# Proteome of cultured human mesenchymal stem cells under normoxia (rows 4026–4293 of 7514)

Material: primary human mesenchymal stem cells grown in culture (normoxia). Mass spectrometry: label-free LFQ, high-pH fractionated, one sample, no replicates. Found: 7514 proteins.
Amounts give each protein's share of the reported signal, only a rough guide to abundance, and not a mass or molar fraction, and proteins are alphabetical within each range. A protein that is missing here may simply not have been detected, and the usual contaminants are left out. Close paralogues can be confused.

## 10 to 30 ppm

| gene | accession | description |
| --- | --- | --- |
| AASS | Q9UDR5 | Alpha-aminoadipic semialdehyde synthase, mitochondrial |
| ABHD11 | Q8NFV4 | sn-1-specific diacylglycerol lipase ABHD11 |
| ACP2 | P11117 | Lysosomal acid phosphatase |
| ACSF3 | Q4G176 | Malonate--CoA ligase ACSF3, mitochondrial |
| ADAM17 | P78536 | Disintegrin and metalloproteinase domain-containing protein 17 |
| AGPAT3 | Q9NRZ7 | 1-acyl-sn-glycerol-3-phosphate acyltransferase gamma |
| AHDC1 | Q5TGY3 | Transcription factor Gibbin |
| ALDH3A2 | P51648 | Aldehyde dehydrogenase family 3 member A2 |
| ANAPC5 | Q9UJX4 | Anaphase-promoting complex subunit 5 |
| APOBEC3C | Q9NRW3 | DNA dC->dU-editing enzyme APOBEC-3C |
| APOOL | Q6UXV4 | MICOS complex subunit MIC27 |
| ARFIP2 | P53365 | Arfaptin-2 |
| ARHGAP45 | Q92619 | Rho GTPase-activating protein 45 |
| ARHGEF40 | Q8TER5 | Rho guanine nucleotide exchange factor 40 |
| ARK2N | Q96B23 | Protein ARK2N |
| ARL2 | P36404 | ADP-ribosylation factor-like protein 2 |
| ARL2BP | Q9Y2Y0 | ADP-ribosylation factor-like protein 2-binding protein |
| ATP11C | Q8NB49 | Phospholipid-transporting ATPase IG |
| ATP1A3 | P13637 | Sodium/potassium-transporting ATPase subunit alpha-3 |
| ATP7A | Q04656 | Copper-transporting ATPase 1 |
| BAZ1A | Q9NRL2 | Bromodomain adjacent to zinc finger domain protein 1A |
| BCAS3 | Q9H6U6 | BCAS3 microtubule associated cell migration factor |
| BCKDK | O14874 | Branched-chain alpha-ketoacid dehydrogenase kinase |
| BLM | P54132 | RecQ-like DNA helicase BLM |
| BLOC1S2 | Q6QNY1 | Biogenesis of lysosome-related organelles complex 1 subunit 2 |
| C1orf174 | Q8IYL3 | UPF0688 protein C1orf174 |
| CA2 | P00918 | Carbonic anhydrase 2 |
| CALCOCO1 | Q9P1Z2 | Calcium-binding and coiled-coil domain-containing protein 1 |
| CAVIN2 | O95810 | Caveolae-associated protein 2 |
| CCDC43 | Q96MW1 | Coiled-coil domain-containing protein 43 |
| CDC123 | O75794 | Translation initiation factor eIF2 assembly protein |
| CDC34 | P49427 | Ubiquitin-conjugating enzyme E2 R1 |
| CFAP20 | Q9Y6A4 | Cilia- and flagella-associated protein 20 |
| CFAP36 | Q96G28 | Cilia- and flagella-associated protein 36 |
| CHD6 | Q8TD26 | Chromodomain-helicase-DNA-binding protein 6 |
| CIAO3 | Q9H6Q4 | Cytosolic iron-sulfur assembly component 3 |
| CIT | O14578 | Citron Rho-interacting kinase |
| CMC2 | Q9NRP2 | COX assembly mitochondrial protein 2 homolog |
| CMC4 | P56277 | Cx9C motif-containing protein 4 |
| COA3 | Q9Y2R0 | Cytochrome c oxidase assembly factor 3 homolog, mitochondrial |
| COL6A6 | A6NMZ7 | Collagen alpha-6(VI) chain |
| COMMD4 | Q9H0A8 | COMM domain-containing protein 4 |
| COMMD6 | Q7Z4G1 | COMM domain-containing protein 6 |
| COX20 | Q5RI15 | Cytochrome c oxidase assembly protein COX20, mitochondrial |
| CRLF3 | Q8IUI8 | Cytokine receptor-like factor 3 |
| CRTC1 | Q6UUV9 | CREB-regulated transcription coactivator 1 |
| CRTC2 | Q53ET0 | CREB-regulated transcription coactivator 2 |
| CRYAB | P02511 | Alpha-crystallin B chain |
| CSNK1A1 | P48729 | Casein kinase I isoform alpha |
| CTBS | Q01459 | Di-N-acetylchitobiase |
| CWC22 | Q9HCG8 | Pre-mRNA-splicing factor CWC22 homolog |
| DBI | P07108 | Acyl-CoA-binding protein |
| DCP1B | Q8IZD4 | mRNA-decapping enzyme 1B |
| DCUN1D3 | Q8IWE4 | DCN1-like protein 3 |
| DDR2 | Q16832 | Discoidin domain-containing receptor 2 |
| DDX51 | Q8N8A6 | ATP-dependent RNA helicase DDX51 |
| DENND10 | Q8TCE6 | DENN domain-containing protein 10 |
| DMXL2 | Q8TDJ6 | DmX-like protein 2 |
| DPP8 | Q6V1X1 | Dipeptidyl peptidase 8 |
| DUSP23 | Q9BVJ7 | Dual specificity protein phosphatase 23 |
| DVL3 | Q92997 | Segment polarity protein dishevelled homolog DVL-3 |
| ECI1 | P42126 | Enoyl-CoA delta isomerase 1, mitochondrial |
| EDEM3 | Q9BZQ6 | ER degradation-enhancing alpha-mannosidase-like protein 3 |
| EDIL3 | O43854 | EGF-like repeat and discoidin I-like domain-containing protein 3 |
| EHMT2 | Q96KQ7 | Histone-lysine N-methyltransferase EHMT2 |
| EIF1B | O60739 | Eukaryotic translation initiation factor 1b |
| EIF4EBP2 | Q13542 | Eukaryotic translation initiation factor 4E-binding protein 2 |
| EML1 | O00423 | Echinoderm microtubule-associated protein-like 1 |
| EMSY | Q7Z589 | BRCA2-interacting transcriptional repressor EMSY |
| EPG5 | Q9HCE0 | Ectopic P granules protein 5 homolog |
| EPN2 | O95208 | Epsin-2 |
| ERCC2 | P18074 | General transcription and DNA repair factor IIH helicase subunit XPD |
| ERCC5 | P28715 | DNA excision repair protein ERCC-5 |
| ERGIC3 | Q9Y282 | Endoplasmic reticulum-Golgi intermediate compartment protein 3 |
| EVL | Q9UI08 | Ena/VASP-like protein |
| EXOSC9 | Q06265 | Exosome complex component RRP45 |
| FAM76B | Q5HYJ3 | Protein FAM76B |
| FCHSD1 | Q86WN1 | F-BAR and double SH3 domains protein 1 |
| FCHSD2 | O94868 | F-BAR and double SH3 domains protein 2 |
| FGB | P02675 | Fibrinogen beta chain |
| FGG | P02679 | Fibrinogen gamma chain |
| FLAD1 | Q8NFF5 | FAD synthase |
| FMNL3 | Q8IVF7 | Formin-like protein 3 |
| FNBP4 | Q8N3X1 | Formin-binding protein 4 |
| FPGT | O14772 | Fucose-1-phosphate guanylyltransferase |
| FRMD4A | Q9P2Q2 | FERM domain-containing protein 4A |
| GADD45GIP1 | Q8TAE8 | Large ribosomal subunit protein mL64 |
| GCFC2 | P16383 | Intron Large complex component GCFC2 |
| GFM2 | Q969S9 | Ribosome-releasing factor 2, mitochondrial |
| GLTP | Q9NZD2 | Glycolipid transfer protein |
| GNAI1 | P63096 | Guanine nucleotide-binding protein G(i) subunit alpha-1 |
| GOLM2 | Q6P4E1 | Protein GOLM2 |
| GPT2 | Q8TD30 | Alanine aminotransferase 2 |
| GTF2E1 | P29083 | General transcription factor IIE subunit 1 |
| GTF3A | Q92664 | Transcription factor IIIA |
| HCLS1 | P14317 | Hematopoietic lineage cell-specific protein |
| HEMGN | Q9BXL5 | Hemogen |
| HERC2 | O95714 | E3 ubiquitin-protein ligase HERC2 |
| HPF1 | Q9NWY4 | Histone PARylation factor 1 |
| HYCC1 | Q9BYI3 | Hyccin |
| IFI30 | P13284 | Gamma-interferon-inducible lysosomal thiol reductase |
| IFT27 | Q9BW83 | Intraflagellar transport protein 27 homolog |
| INTS11 | Q5TA45 | Integrator complex subunit 11 |
| INTS6 | Q9UL03 | Integrator complex subunit 6 |
| INTS9 | Q9NV88 | Integrator complex subunit 9 |
| IPO8 | O15397 | Importin-8 |
| IRAG2 | Q12912 | Inositol 1,4,5-triphosphate receptor associated 2 |
| IRF3 | Q14653 | Interferon regulatory factor 3 |
| ISCU | Q9H1K1 | Iron-sulfur cluster assembly enzyme ISCU |
| ITGB1BP1 | O14713 | Integrin beta-1-binding protein 1 |
| ITPR1 | Q14643 | Inositol 1,4,5-trisphosphate-gated calcium channel ITPR1 |
| JUND | P17535 | Transcription factor JunD |
| JUP | P14923 | Junction plakoglobin |
| KDSR | Q06136 | 3-ketodihydrosphingosine reductase |
| KIF26B | Q2KJY2 | Kinesin-like protein KIF26B |
| KMT2B | Q9UMN6 | Histone-lysine N-methyltransferase 2B |
| KRAS | P01116 | GTPase KRas |
| LCLAT1 | Q6UWP7 | Lysocardiolipin acyltransferase 1 |
| LEO1 | Q8WVC0 | RNA polymerase-associated protein LEO1 |
| LGALS3BP | Q08380 | Galectin-3-binding protein |
| LHPP | Q9H008 | Phospholysine phosphohistidine inorganic pyrophosphate phosphatase |
| LLGL1 | Q15334 | Lethal(2) giant larvae protein homolog 1 |
| LPIN1 | Q14693 | Phosphatidate phosphatase LPIN1 |
| LRRC41 | Q15345 | Leucine-rich repeat-containing protein 41 |
| LXN | Q9BS40 | Latexin |
| LYRM4 | Q9HD34 | LYR motif-containing protein 4 |
| MACO1 | Q8N5G2 | Macoilin |
| MAEA | Q7L5Y9 | E3 ubiquitin-protein transferase MAEA |
| MAP3K4 | Q9Y6R4 | Mitogen-activated protein kinase kinase kinase 4 |
| MBD2 | Q9UBB5 | Methyl-CpG-binding domain protein 2 |
| MCAM | P43121 | Cell surface glycoprotein MUC18 |
| MED20 | Q9H944 | Mediator of RNA polymerase II transcription subunit 20 |
| MED4 | Q9NPJ6 | Mediator of RNA polymerase II transcription subunit 4 |
| MED8 | Q96G25 | Mediator of RNA polymerase II transcription subunit 8 |
| MEF2D | Q14814 | Myocyte-specific enhancer factor 2D |
| METTL1 | Q9UBP6 | tRNA (guanine-N(7)-)-methyltransferase |
| MGME1 | Q9BQP7 | Mitochondrial genome maintenance exonuclease 1 |
| MKRN2 | Q9H000 | E3 ubiquitin-protein ligase makorin-2 |
| MMAB | Q96EY8 | Corrinoid adenosyltransferase MMAB |
| MMGT1 | Q8N4V1 | ER membrane protein complex subunit 5 |
| MOCS2 | O96033 | Molybdopterin synthase sulfur carrier subunit |
| MON1B | Q7L1V2 | Vacuolar fusion protein MON1 homolog B |
| MORF4L1 | Q9UBU8 | Mortality factor 4-like protein 1 |
| MPP1 | Q00013 | 55 kDa erythrocyte membrane protein |
| MRPL27 | Q9P0M9 | Large ribosomal subunit protein bL27m |
| MRPL4 | Q9BYD3 | Large ribosomal subunit protein uL4m |
| MRPL48 | Q96GC5 | Large ribosomal subunit protein mL48 |
| MRPS30 | Q9NP92 | Large ribosomal subunit protein mL65 |
| MRPS6 | P82932 | Small ribosomal subunit protein bS6m |
| MSH3 | P20585 | DNA mismatch repair protein Msh3 |
| MTMR14 | Q8NCE2 | Phosphatidylinositol-3,5-bisphosphate 3-phosphatase MTMR14 |
| MYH11 | P35749 | Myosin-11 |
| MYL6B | P14649 | Myosin light chain 6B |
| NABP2 | Q9BQ15 | SOSS complex subunit B1 |
| NANP | Q8TBE9 | N-acylneuraminate-9-phosphatase |
| NCOA3 | Q9Y6Q9 | Nuclear receptor coactivator 3 |
| NCS1 | P62166 | Neuronal calcium sensor 1 |
| NEK1 | Q96PY6 | Serine/threonine-protein kinase Nek1 |
| NKTR | P30414 | NK-tumor recognition protein |
| NMRAL1 | Q9HBL8 | NmrA-like family domain-containing protein 1 |
| NOM1 | Q5C9Z4 | Nucleolar MIF4G domain-containing protein 1 |
| NQO2 | P16083 | Ribosyldihydronicotinamide dehydrogenase [quinone] |
| NT5C | Q8TCD5 | 5'(3')-deoxyribonucleotidase, cytosolic type |
| NUDT1 | P36639 | Oxidized purine nucleoside triphosphate hydrolase |
| OAS2 | P29728 | 2'-5'-oligoadenylate synthase 2 |
| PARP9 | Q8IXQ6 | Protein mono-ADP-ribosyltransferase PARP9 |
| PAXBP1 | Q9Y5B6 | PAX3- and PAX7-binding protein 1 |
| PDCD2L | Q9BRP1 | Programmed cell death protein 2-like |
| PDLIM3 | Q53GG5 | PDZ and LIM domain protein 3 |
| PDP1 | Q9P0J1 | [Pyruvate dehydrogenase [acetyl-transferring]]-phosphatase 1, mitochondrial |
| PDPR | Q8NCN5 | Pyruvate dehydrogenase phosphatase regulatory subunit, mitochondrial |
| PDRG1 | Q9NUG6 | p53 and DNA damage-regulated protein 1 |
| PEX14 | O75381 | Peroxisomal membrane protein PEX14 |
| PEX5 | P50542 | Peroxisomal targeting signal 1 receptor |
| PHC2 | Q8IXK0 | Polyhomeotic-like protein 2 |
| PIGS | Q96S52 | GPI-anchor transamidase component PIGS |
| PIK3R2 | O00459 | Phosphatidylinositol 3-kinase regulatory subunit beta |
| PKD2 | Q13563 | Polycystin-2 |
| PLAU | P00749 | Urokinase-type plasminogen activator |
| PLEK | P08567 | Pleckstrin |
| PNISR | Q8TF01 | Arginine/serine-rich protein PNISR |
| PNO1 | Q9NRX1 | RNA-binding protein PNO1 |
| POFUT2 | Q9Y2G5 | GDP-fucose protein O-fucosyltransferase 2 |
| POLA1 | P09884 | DNA polymerase alpha catalytic subunit |
| POLR1D | Q9Y2S0 | DNA-directed RNA polymerases I and III subunit RPAC2 |
| POMP | Q9Y244 | Proteasome maturation protein |
| PPP3CB | P16298 | Serine/threonine-protein phosphatase 2B catalytic subunit beta isoform |
| PROCR | Q9UNN8 | Endothelial protein C receptor |
| PRPF38B | Q5VTL8 | Pre-mRNA-splicing factor 38B |
| PTCD3 | Q96EY7 | Small ribosomal subunit protein mS39 |
| PTPN9 | P43378 | Tyrosine-protein phosphatase non-receptor type 9 |
| PTX3 | P26022 | Pentraxin-related protein PTX3 |
| PUM2 | Q8TB72 | Pumilio homolog 2 |
| PYGM | P11217 | Glycogen phosphorylase, muscle form |
| RAB8B | Q92930 | Ras-related protein Rab-8B |
| RAD54L2 | Q9Y4B4 | Helicase ARIP4 |
| RAP1A | P62834 | Ras-related protein Rap-1A |
| RASA2 | Q15283 | Ras GTPase-activating protein 2 |
| RIGI | O95786 | Antiviral innate immune response receptor RIG-I |
| RIMBP3/RIMBP3B/RIMBP3C | Q9UFD9 | RIMS-binding protein 3A |
| RNASEH2C | Q8TDP1 | Ribonuclease H2 subunit C |
| RND3 | P61587 | Rho-related GTP-binding protein RhoE |
| RPF1 | Q9H9Y2 | Ribosome production factor 1 |
| RPP40 | O75818 | Ribonuclease P protein subunit p40 |
| RPRD1A | Q96P16 | Regulation of nuclear pre-mRNA domain-containing protein 1A |
| RRAGA | Q7L523 | Ras-related GTP-binding protein A |
| RRAGC | Q9HB90 | Ras-related GTP-binding protein C |
| RRP7A | Q9Y3A4 | Ribosomal RNA-processing protein 7 homolog A |
| SERPINB9 | P50453 | Serpin B9 |
| SETD2 | Q9BYW2 | Histone-lysine N-methyltransferase SETD2 |
| SH3BP5L | Q7L8J4 | SH3 domain-binding protein 5-like |
| SLC27A4 | Q6P1M0 | Long-chain fatty acid transport protein 4 |
| SMAD1 | Q15797 | Mothers against decapentaplegic homolog 1 |
| SMARCAL1 | Q9NZC9 | SWI/SNF-related matrix-associated actin-dependent regulator of chromatin subfamily A-like protein 1 |
| SPICE1 | Q8N0Z3 | Spindle and centriole-associated protein 1 |
| SPOUT1 | Q5T280 | 28S rRNA (uridine-N(3))-methyltransferase |
| SPTBN4 | Q9H254 | Spectrin beta chain, non-erythrocytic 4 |
| SPTY2D1 | Q68D10 | Protein SPT2 homolog |
| STK38L | Q9Y2H1 | Serine/threonine-protein kinase 38-like |
| STXBP2 | Q15833 | Syntaxin-binding protein 2 |
| SUGP1 | Q8IWZ8 | SURP and G-patch domain-containing protein 1 |
| SUN1 | O94901 | SUN domain-containing protein 1 |
| SUOX | P51687 | Sulfite oxidase, mitochondrial |
| SYDE1 | Q6ZW31 | Rho GTPase-activating protein SYDE1 |
| SYNE3 | Q6ZMZ3 | Nesprin-3 |
| TCF12 | Q99081 | Transcription factor 12 |
| TEX10 | Q9NXF1 | Testis-expressed protein 10 |
| TFB2M | Q9H5Q4 | Dimethyladenosine transferase 2, mitochondrial |
| THTPA | Q9BU02 | Thiamine-triphosphatase |
| TIMM10 | P62072 | Mitochondrial import inner membrane translocase subunit Tim10 |
| TMED4 | Q7Z7H5 | Transmembrane emp24 domain-containing protein 4 |
| TMEM30A | Q9NV96 | Cell cycle control protein 50A |
| TNC | P24821 | Tenascin |
| TOP3B | O95985 | DNA topoisomerase 3-beta-1 |
| TOR4A | Q9NXH8 | Torsin-4A |
| TRMT1L | Q7Z2T5 | tRNA (guanine(27)-N(2))-dimethyltransferase |
| TRPM7 | Q96QT4 | Transient receptor potential cation channel subfamily M member 7 |
| TRUB1 | Q8WWH5 | Pseudouridylate synthase TRUB1 |
| TSC22D3 | Q99576 | TSC22 domain family protein 3 |
| TTC28 | Q96AY4 | Tetratricopeptide repeat protein 28 |
| TTF2 | Q9UNY4 | Transcription termination factor 2 |
| TUT4 | Q5TAX3 | Terminal uridylyltransferase 4 |
| UBE2G2 | P60604 | Ubiquitin-conjugating enzyme E2 G2 |
| UBN1 | Q9NPG3 | Ubinuclein-1 |
| UCKL1 | Q9NWZ5 | Uridine-cytidine kinase-like 1 |
| UPF3B | Q9BZI7 | Regulator of nonsense transcripts 3B |
| USP13 | Q92995 | Ubiquitin carboxyl-terminal hydrolase 13 |
| VAMP7 | P51809 | Vesicle-associated membrane protein 7 |
| VEZF1 | Q14119 | Vascular endothelial zinc finger 1 |
| VIRMA | Q69YN4 | Protein virilizer homolog |
| VPS37B | Q9H9H4 | Vacuolar protein sorting-associated protein 37B |
| WBP4 | O75554 | WW domain-binding protein 4 |
| WDR19 | Q8NEZ3 | WD repeat-containing protein 19 |
| WDR4 | P57081 | tRNA (guanine-N(7)-)-methyltransferase non-catalytic subunit WDR4 |
| WDR47 | O94967 | WD repeat-containing protein 47 |
| WDR55 | Q9H6Y2 | WD repeat-containing protein 55 |
| XPC | Q01831 | DNA repair protein complementing XP-C cells |
| XRCC4 | Q13426 | DNA repair protein XRCC4 |
| XYLB | O75191 | Xylulose kinase |
| ZBTB11 | O95625 | Zinc finger and BTB domain-containing protein 11 |
| ZEB1 | P37275 | Zinc finger E-box-binding homeobox 1 |
| ZEB2 | O60315 | Zinc finger E-box-binding homeobox 2 |
| ZFP36L1 | Q07352 | mRNA decay activator protein ZFP36L1 |
| ZFP91 | Q96JP5 | E3 ubiquitin-protein ligase ZFP91 |
| ZKSCAN8 | Q15776 | Zinc finger protein with KRAB and SCAN domains 8 |
| ZMYM2 | Q9UBW7 | Zinc finger MYM-type protein 2 |
| ZNF660 | Q6AZW8 | Zinc finger protein 660 |
| ZNF808 | Q8N4W9 | Zinc finger protein 808 |